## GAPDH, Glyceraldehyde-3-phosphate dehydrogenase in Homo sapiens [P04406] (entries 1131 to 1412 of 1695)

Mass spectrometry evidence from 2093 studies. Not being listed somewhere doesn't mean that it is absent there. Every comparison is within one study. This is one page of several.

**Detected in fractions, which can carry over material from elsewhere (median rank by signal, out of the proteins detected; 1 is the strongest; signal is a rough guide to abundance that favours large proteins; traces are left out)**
- SK-N-AS cells, plasma membrane | rank 24 of 4400 (1 study)
- glioblastoma cells, culture medium | rank 18 of 2300 (2 studies, 7 to 28)
- HUVEC, extracellular matrix deposit | rank 15 of 1700 (1 study)
- breast cancer bone metastatic cells, Dact1 condensates | rank 12 of 1100 (1 study)
- pancreatic cancer cell lines, culture medium | rank 20 of 2900 (2 studies, 4 to 36)
- frontal cortex, sarkosyl-insoluble fraction | rank 14 of 1400 (2 studies, 9 to 19)
- iPSC-derived astrocytes, culture medium | rank 21 of 3100 (1 study)
- wound fluid, peptide fraction (<30 kDa filtrate) | rank 11 of 840 (1 study)
- RPE1 cells, DNA-protein cross-links | rank 18 of 2200 (1 study)
- BxPC-3 cells, extracellular vesicles (Homo sapiens with Rattus norvegicus) | rank 12 of 960 (1 study)
- SH-SY5Y cells, mitochondria | rank 21 of 3000 (1 study)
- HEK293 cells, nucleoplasm | rank 25 of 3700 (2 studies, 13 to 37)
- liver, S9 fraction | rank 12 of 850 (1 study)
- intestinal organoids, culture medium | rank 4 of 92 (1 study)
- HPDE6-C7 cells, cell-derived extracellular matrix | rank 10 of 570 (1 study)
- MDA-MB-231 cells, sheddome supernatant | rank 19 of 2100 (1 study)
- SK-BR-3 cells, membranes | rank 21 of 2500 (1 study)
- WI-26 fibroblasts, culture medium | rank 19 of 2000 (1 study)
- HepaRG cells, culture medium | rank 11 of 640 (1 study)
- MDA-MB-231 cells, mitochondria | rank 20 of 2100 (1 study)
- placental mesenchymal stromal cells, extracellular vesicles | rank 13 of 880 (1 study)
- seminal plasma, extracellular vesicles | rank 22 of 2200 (1 study)
- A549 cells, late endosomes (Homo sapiens with Influenza A virus) | rank 41 of 7200 (1 study)
- HPDE H6c7 cells, culture medium | rank 11 of 510 (1 study)
- colorectal cancer organoids, culture medium | rank 30 of 3700 (1 study)
- induced pluripotent stem cells, mitochondria-enriched membranes | rank 29 of 3300 (1 study)
- PANC-1 cells, culture medium | rank 27 of 2800 (1 study)
- MCF-7 cells, extracellular vesicles | rank 20 of 1500 (6 studies, 4 to 54)
- L363 cells, cell surface | rank 28 of 3000 (1 study)
- Jurkat cells, SMA-resistant membranes | rank 20 of 1500 (1 study)
- neuroblastoma xenograft, plasma membrane | rank 34 of 4300 (1 study)
- HEK293 cells, mitochondria | rank 28 of 2900 (7 studies, 6 to 110)
- MOLM-14 cells, extracellular vesicles | rank 28 of 2800 (1 study)
- vascular smooth muscle cells, extracellular vesicles | rank 26 of 2300 (2 studies, 8 to 43)
- stomach, ultrafiltrate below 10 kDa | rank 22 of 1700 (1 study)
- CD4+ T cells, cell surface | rank 11 of 420 (1 study)
- iPSC-derived cardiac fibroblast matrix, decellularized extracellular matrix | rank 41 of 5700 (1 study)
- HCC4018 cells, culture medium | rank 21 of 1500 (1 study)
- activated naive B cells, cytoplasm | rank 13 of 560 (1 study)
- substantia nigra pars compacta, neuromelanin granules | rank 19 of 1200 (1 study)
- cerebral organoids, extracellular vesicles | rank 20 of 1300 (1 study)
- MDA-MB-231 cells, exosomes | rank 13 of 530 (1 study)
- glomerulus, cellular fraction | rank 27 of 2300 (1 study)
- endothelial cells, soluble fraction | rank 13 of 530 (1 study)
- BT-549 cells, extracellular vesicles | rank 6 of 110 (1 study)
- glioma cells, extracellular vesicles | rank 18 of 980 (1 study)
- pancreatic cells, culture medium | rank 11 of 370 (1 study)
- neutrophils, cytosol | rank 18 of 980 (2 studies, 6 to 30)
- CD8+ T cells, extracellular vesicles | rank 14 of 580 (1 study)
- HUVEC, extracellular vesicles (Homo sapiens with Zika virus) | rank 15 of 660 (1 study)
- HAP1 cells, mitochondria | rank 31 of 2700 (1 study)
- fibroblasts, mitochondria | rank 29 of 2300 (1 study)
- ARPE-19 cells, early endosomes | rank 31 of 2600 (1 study)
- umbilical vein endothelial cells, mitochondria | rank 33 of 2900 (1 study)
- SK-OV-3 cells, extracellular vesicles | rank 21 of 1200 (1 study)
- aorta, whole extract | rank 22 of 1200 (1 study)
- U2OS cells, mitochondria | rank 29 of 2100 (1 study)
- skeletal muscle, mitochondria-enriched fraction | rank 21 of 1100 (1 study)
- Kelly cells, culture medium | rank 17 of 690 (1 study)
- fetal cortex cerebroids, insoluble extracellular matrix fraction | rank 33 of 2500 (1 study)
- H69AR cells, membranes | rank 19 of 830 (1 study)
- naive pluripotent stem cells, chromatin | rank 50 of 5600 (1 study)
- UM-UC-3 cells, extracellular matrix | rank 17 of 650 (1 study)
- liver, mitochondria | rank 15 of 480 (1 study)
- myotubes, culture medium | rank 34 of 2500 (1 study)
- HCC4006 cells, culture medium | rank 20 of 850 (1 study)
- HepG2 cells, culture medium | rank 23 of 1100 (1 study)
- regulatory T cells, extracellular vesicles | rank 20 of 840 (1 study)
- MDA-MB-231 cells, extracellular vesicles | rank 24 of 1200 (9 studies, middle half 7 to 27)
- endometrial stromal cells, culture medium | rank 13 of 340 (2 studies, 10 to 16)
- AMO-1 cells, cell surface | rank 36 of 2600 (3 studies, 34 to 100)
- MRC-5 cells, membranes | rank 30 of 1800 (2 studies, 9 to 52)
- KBM-7 cells, chromatin | rank 41 of 3200 (1 study)
- MM.1S cells, cell surface | rank 39 of 2900 (1 study)
- HCT116 cells, membranes | rank 40 of 3100 (2 studies, 6 to 75)
- hTERT-RPE1 cells, culture medium | rank 17 of 540 (1 study)
- BxPC-3 cells, culture medium | rank 37 of 2600 (1 study)
- dermal fibroblasts, microfibrils | rank 12 of 270 (1 study)
- RL95-2 cells, extracellular vesicles | rank 28 of 1400 (1 study)
- neuroblastoma tumoroids, culture medium | rank 26 of 1200 (1 study)
- platelets, extracellular vesicles | rank 18 of 570 (2 studies, 12 to 24)
- natural killer cells, extracellular vesicles | rank 20 of 700 (1 study)
- trophectoderm stem cells, cell surface | rank 24 of 1000 (1 study)
- T cells, extracellular vesicles | rank 18 of 560 (1 study)
- NB-19 cells, culture medium | rank 21 of 750 (1 study)
- MCF10A cells, extracellular vesicles | rank 22 of 820 (4 studies, 7 to 33)
- iPSC-derived cardiomyocytes, culture medium | rank 30 of 1500 (1 study)
- HEK293 cells, nucleus | rank 27 of 1200 (1 study)
- cerebral organoids, culture medium | rank 7 of 79 (1 study)
- cancer-associated fibroblasts, culture medium | rank 38 of 2300 (2 studies, 24 to 51)
- MIA PaCa-2 cells, cell surface | rank 29 of 1300 (1 study)
- RS4;11 cells, cell surface | rank 41 of 2600 (1 study)
- pancreatic stellate cells, culture medium | rank 37 of 2100 (1 study)
- dental pulp stem cells, culture medium | rank 39 of 2300 (1 study)
- IMR-5 cells, plasma membrane | rank 55 of 4500 (1 study)
- HCC4011 cells, culture medium | rank 24 of 850 (1 study)
- skin fibroblasts, extracellular vesicles | rank 19 of 520 (1 study)
- aorta, anion exchange late peak | rank 29 of 1200 (1 study)
- H522 cells, culture medium | rank 30 of 1300 (1 study)
- H1703 cells, culture medium | rank 28 of 1100 (1 study)
- HEK293T cells, extracellular vesicles | rank 41 of 2300 (4 studies, 32 to 45)
- MOLM-13 cells, mitochondria | rank 39 of 2100 (1 study)
- U2OS cells, SDS-insoluble fraction | rank 27 of 1000 (1 study)
- PC-3 cells, extracellular vesicles | rank 27 of 1000 (3 studies, 8 to 37)
- AGS cells, extracellular vesicles (Homo sapiens with Helicobacter pylori) | rank 34 of 1600 (1 study)
- granulosa cells, culture medium | rank 8 of 85 (1 study)
- H1975 cells, culture medium | rank 30 of 1200 (1 study)
- pancreatic cancer cells, culture medium | rank 32 of 1300 (1 study)
- HT-1197 cells, amyloid fraction | rank 34 of 1500 (1 study)
- monocyte-derived macrophages, culture medium | rank 27 of 930 (1 study)
- melanoma cells, 80S monosomes | rank 14 of 250 (1 study)
- MIA PaCa-2 cells, membranes | rank 43 of 2300 (1 study)
- tumoroids, culture medium | rank 25 of 760 (1 study)
- iPSC-derived cortical neurons, insoluble fraction | rank 52 of 3200 (1 study)
- HEK293T cells, microsomes | rank 74 of 6400 (1 study)
- skin, amyloid fibril extract | rank 40 of 1900 (1 study)
- gastric mucus, mucus | rank 29 of 970 (1 study)
- H2228 cells, culture medium | rank 34 of 1300 (1 study)
- pancreatic cancer stem cells, culture medium | rank 35 of 1400 (1 study)
- A3.01 cells, extracellular vesicles | rank 26 of 770 (1 study)
- fibroblasts, virions (human cytomegalovirus with Homo sapiens) | rank 19 of 400 (1 study)
- THP-1 macrophages, culture medium | rank 32 of 1100 (2 studies, 5 to 59)
- HL-60 cells, SMA-resistant membranes | rank 36 of 1400 (1 study)
- RKO cells, culture medium | rank 46 of 2200 (1 study)
- primary hepatocytes, culture medium | rank 29 of 870 (1 study)
- CD14+ monocytes, cell surface | rank 22 of 500 (1 study)
- BEAS-2B cells, nucleus | rank 59 of 3600 (1 study)
- musculoskeletal amyloidoma, Congo red-positive regions | rank 16 of 260 (1 study)
- MRC-5 cells, extracellular vesicles | rank 30 of 860 (2 studies, 28 to 31)
- caudate nucleus, extracellular vesicles | rank 30 of 840 (1 study)
- neutrophils, neutrophil extracellular traps | rank 22 of 400 (2 studies, 21 to 22)
- liver, RIPA-soluble fraction | rank 51 of 2200 (1 study)
- HEK293F cells, sucrose cushion pellet | rank 49 of 2000 (1 study)
- skin, cellular extract | rank 42 of 1500 (1 study)
- HEK293T cells, culture medium | rank 43 of 1600 (1 study)
- ASC52telo cells, extracellular vesicles | rank 67 of 3700 (1 study)
- monocyte-derived macrophages, cell surface | rank 33 of 890 (1 study)
- HEK293 cells, exported nanoparticle-condensate complexes | rank 56 of 2500 (1 study)
- NALM-6 cells, SMA-resistant membranes | rank 27 of 580 (1 study)
- HEK293T cells, virus-like particles | rank 14 of 150 (1 study)
- EBV B lymphoblastoid cells, cell surface | rank 59 of 2700 (1 study)
- amniotic fluid, extracellular vesicles | rank 66 of 3400 (3 studies, 37 to 70)
- MHCC97L cells, culture medium | rank 38 of 1100 (1 study)
- RPE1 cells, chromatin | rank 78 of 4600 (1 study)
- H1650 cells, culture medium | rank 31 of 730 (1 study)
- lens, urea-insoluble fraction | rank 24 of 400 (1 study)
- U251 cells, culture medium | rank 17 of 200 (1 study)
- ARPE-19 cells, extracellular vesicles | rank 50 of 1700 (1 study)
- 786-O cells, extracellular vesicles | rank 32 of 690 (1 study)
- salivary pellicle, pellicle | rank 26 of 450 (1 study)
- prefrontal cortex, small extracellular vesicles | rank 28 of 510 (1 study)
- HCT116 cells, nucleus | rank 70 of 3100 (4 studies, 9 to 150)
- platelets, secretome | rank 55 of 1900 (1 study)
- rhabdomyosarcoma cells, membranes | rank 85 of 4500 (1 study)
- HCT116 cells, mitochondria | rank 56 of 1900 (2 studies, 53 to 58)
- HCA2 fibroblasts, cytosol | rank 23 of 300 (1 study)
- HEK293T cells, mitochondria | rank 70 of 2800 (3 studies, 42 to 430)
- cerebral cortex, synaptosomes | rank 39 of 840 (1 study)
- SK-MEL-147 cells, extracellular vesicles | rank 30 of 500 (1 study)
- HepG2 cells, mitochondria | rank 55 of 1700 (1 study)
- middle frontal gyrus, membranes | rank 56 of 1700 (1 study)
- keratinocytes, integrin adhesion complexes | rank 52 of 1500 (1 study)
- aorta, heparin cation exchange peak | rank 60 of 1900 (1 study)
- K562 cells, SMA-resistant membranes | rank 37 of 710 (1 study)
- breast fibroblasts, extracellular vesicles | rank 48 of 1100 (1 study)
- U937-derived macrophages, culture medium | rank 19 of 180 (1 study)
- aorta, anion exchange early peak | rank 49 of 1200 (1 study)
- BEL-1 cells, cell surface | rank 69 of 2300 (1 study)
- spinal microtissues, culture medium | rank 42 of 830 (1 study)
- P493-6 cells, membranes | rank 79 of 2700 (1 study)
- stromal vascular fraction, extracellular vesicles | rank 30 of 390 (1 study)
- liver, low-speed pellet | rank 91 of 3600 (1 study)
- HCT116 cells, extracellular vesicles | rank 38 of 630 (1 study)
- bone marrow, extracellular vesicles | rank 47 of 950 (1 study)
- HEK293 cells, polysome fractions 9-10 | rank 83 of 2900 (1 study)
- glioblastoma CUSA fluid, <10 kDa fraction | rank 12 of 57 (1 study)
- liver, microsomes | rank 100 of 3800 (1 study)
- cerebral cortex, insoluble fraction | rank 56 of 1200 (1 study)
- dermis, salt-extractable matrix | rank 41 of 640 (1 study)
- stem cells from human exfoliated deciduous teeth, culture medium | rank 75 of 2100 (1 study)
- MDA-MB-231 cells, nucleus | rank 110 of 4600 (1 study)
- T24 cells, extracellular matrix | rank 49 of 880 (1 study)
- cancer-associated myofibroblasts, culture medium | rank 53 of 1000 (1 study)
- ARPE-19 cells, late endosomes | rank 82 of 2400 (1 study)
- ascites, extracellular vesicles | rank 68 of 1600 (2 studies, 32 to 100)
- IMR-90 cells, insoluble fraction | rank 140 of 7300 (1 study)
- HEK293T cells, SDS-insoluble fraction | rank 28 of 280 (1 study)
- AGS cells, extracellular vesicles | rank 64 of 1400 (1 study)
- K562 cells, mitochondria insoluble fraction | rank 88 of 2700 (1 study)
- kidney tubulointerstitium, cellular fraction | rank 76 of 2000 (1 study)
- urine, extracellular vesicles | rank 55 of 1000 (12 studies, middle half 30 to 88)
- myoblasts, membranes | rank 94 of 3000 (1 study)
- HBEC34-KT cells, culture medium | rank 64 of 1400 (1 study)
- Jurkat cells, nucleus | rank 76 of 1900 (1 study)
- kidney machine perfusate, depleted of abundant proteins | rank 43 of 600 (1 study)
- breast, extracellular matrix | rank 41 of 540 (1 study)
- HL-60 cells, nucleus | rank 71 of 1600 (2 studies, 30 to 110)
- B cells, cell surface | rank 35 of 380 (1 study)
- retinal pigment epithelium, mitochondria-enriched fraction | rank 120 of 4100 (1 study)
- prefrontal cortex, extracellular vesicles | rank 52 of 820 (1 study)
- 3D bone model, culture medium | rank 88 of 2300 (1 study)
- fibroblasts, culture medium | rank 42 of 510 (2 studies, 27 to 57)
- metastatic melanoma tissue, extracellular vesicles | rank 140 of 6000 (1 study)
- T47D cells, mitochondria | rank 85 of 2100 (1 study)
- RPE-1 cells, culture medium | rank 38 of 410 (1 study)
- Caco-2 cells, membranes | rank 96 of 2600 (1 study)
- MDA-MB-231 cells, cell surface | rank 40 of 450 (1 study)
- saliva, extracellular vesicles | rank 49 of 660 (3 studies, 43 to 65)
- A549 cells, early endosomes (Homo sapiens with Influenza A virus) | rank 160 of 7400 (1 study)
- B cells, cell surface (Homo sapiens with Human gammaherpesvirus 4) | rank 39 of 410 (1 study)
- foreskin fibroblasts, nucleus | rank 130 of 4500 (1 study)
- cardiac progenitor cells, extracellular vesicles | rank 60 of 960 (2 studies, 35 to 86)
- lung fibroblasts, extracellular matrix | rank 57 of 850 (1 study)
- amniotic mesenchymal stem cells, culture medium | rank 61 of 970 (1 study)
- umbilical vein endothelial cells, culture medium | rank 20 of 98 (2 studies, 5 to 34)
- U2OS cells, microtubule-enriched residue | rank 100 of 2800 (1 study)
- MDA-MB-231 cells, perchloric acid-soluble fraction | rank 46 of 540 (1 study)
- mesenchymal progenitors, culture medium | rank 27 of 190 (1 study)
- A549 cells, culture medium | rank 110 of 2900 (2 studies, 86 to 130)
- K562 cells, lysosomes | rank 120 of 3700 (1 study)
- HEK293F cells, microsomes | rank 120 of 3500 (1 study)
- brain tumor, extracellular matrix | rank 38 of 340 (1 study)
- SupT1 cells, virions (Homo sapiens with Human immunodeficiency virus 1) | rank 40 of 370 (1 study)
- feces, insoluble pellet (microbial community with Homo sapiens) | rank 17 of 67 (1 study)
- RPE-1 cells, cell-derived extracellular matrix | rank 73 of 1200 (1 study)
- KOPN-8 cells, cell surface | rank 99 of 2100 (1 study)
- H1299 cells, nuclear inclusions | rank 120 of 3300 (1 study)
- Huh7 cells, culture medium | rank 81 of 1400 (1 study)
- bone marrow mesenchymal stem cells, culture medium | rank 60 of 760 (2 studies, 17 to 100)
- K562 cells, mitochondria soluble fraction | rank 100 of 2200 (1 study)
- keratinocytes, culture medium | rank 82 of 1400 (2 studies, 62 to 100)
- adipose-derived mesenchymal stromal cells, culture medium | rank 65 of 880 (3 studies, 45 to 140)
- LN-229 cells, culture medium | rank 31 of 200 (1 study)
- DiFi cells, supermeres | rank 74 of 1100 (2 studies, 37 to 110)
- MCF-12F cells, mitochondria | rank 100 of 2100 (1 study)
- cerebral cortex, microvessels | rank 170 of 6100 (1 study)
- hippocampus, extracellular vesicles | rank 66 of 870 (1 study)
- MCF7 cells, cytosol | rank 64 of 810 (1 study)
- endothelial cell-pericyte junctions, cell-cell junctions | rank 57 of 630 (1 study)
- SUP-B15 cells, cell surface | rank 110 of 2300 (1 study)
- platelet releasate, secreted proteins | rank 30 of 170 (1 study)
- blood vessel organoids, secretome | rank 52 of 510 (1 study)
- placenta, culture medium | rank 44 of 360 (1 study)
- SW1573 cells, culture medium | rank 72 of 970 (1 study)
- hemodialysis filter membrane eluate, eluate | rank 75 of 1000 (1 study)
- endometrial tumor, extracellular vesicles | rank 70 of 900 (1 study)
- MCF7 cells, nucleus | rank 73 of 980 (1 study)
- RPMI 8226 cells, cell surface | rank 130 of 2900 (2 studies, 69 to 180)
- vascular smooth muscle cells, extracellular matrix | rank 52 of 480 (1 study)
- MCF7 cells, membrane and organelle fraction | rank 100 of 1800 (1 study)
- stomach, ultrafiltrate fraction (<10 kDa) | rank 50 of 410 (1 study)
- mesenchymal stem cells, culture medium | rank 76 of 950 (1 study)
- HEK293F cells, nucleus | rank 180 of 5100 (1 study)
- salivary pellicle, 3-min pellicle | rank 47 of 350 (1 study)
- HEK293 cells, polysome fractions 11-20 | rank 120 of 2300 (1 study)
- blood, depleted of abundant proteins | rank 71 of 710 (1 study)
- melanoma cells, 60S ribosomal subunits | rank 38 of 200 (1 study)
- bone marrow mesenchymal stromal cells, culture medium | rank 91 of 1100 (2 studies, 34 to 150)
- amniotic epithelial cells, culture medium | rank 83 of 890 (1 study)
- mesenchymal stromal cells, extracellular vesicles | rank 130 of 2200 (1 study)
- ARH-77 cells, cell surface | rank 140 of 2500 (1 study)
- wound fluid, peptides below 30 kDa | rank 30 of 110 (1 study)
- CD138+ myeloma plasma cells, cell surface | rank 65 of 510 (1 study)
- SH-SY5Y cells, cell surface | rank 140 of 2300 (1 study)
- lung, insoluble fraction | rank 110 of 1400 (1 study)
- HL-60 cells, culture medium | rank 30 of 110 (1 study)
- appendix, lysosome-enriched fraction | rank 130 of 2100 (1 study)
- adipocytes, mitochondria | rank 130 of 2000 (1 study)
- N/TERT keratinocytes, culture medium | rank 82 of 740 (1 study)
- liver, RIPA-insoluble fraction | rank 120 of 1600 (1 study)
- podocytes, integrin adhesion complexes | rank 51 of 280 (1 study)
- plasma cells, cell surface | rank 190 of 3500 (1 study)
- cerebrospinal fluid, extracellular vesicles | rank 93 of 880 (2 studies, 76 to 110)
- atherosclerotic plaque, culture medium | rank 68 of 470 (1 study)
- MCF-7 cells, culture medium | rank 76 of 580 (1 study)
- substantia nigra, synaptosomes | rank 110 of 1100 (1 study)
- dermis, guanidine-extractable matrix | rank 39 of 140 (1 study)
- kidney tubulointerstitium, extracellular matrix-enriched fraction | rank 130 of 1500 (1 study)
- J82 cells, extracellular matrix | rank 70 of 430 (1 study)
- REH cells, cell surface | rank 160 of 2300 (1 study)
- monocytes, cell surface | rank 76 of 500 (1 study)
- HF-TERT fibroblasts, cell surface (Homo sapiens with human cytomegalovirus) | rank 140 of 1700 (1 study)